Title: Cer 17:1;O2/20:0;O

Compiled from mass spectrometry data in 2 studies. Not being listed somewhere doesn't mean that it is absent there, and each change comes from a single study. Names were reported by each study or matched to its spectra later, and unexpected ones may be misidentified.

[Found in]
* whole body (Haemonchus contortus) — 1 study
* ear skin (Mus musculus) — 1 study

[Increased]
* ear skin of mice at 4 weeks of age | Spade vs wild type at 4 weeks | 1.7x (n=3)
* ear skin of mice at 8 weeks of age | Spade vs wild type at 8 weeks | 7.2x (n=4)
* ear skin of mice at 10 weeks of age | Spade vs wild type at 10 weeks | 5.8x (n=3)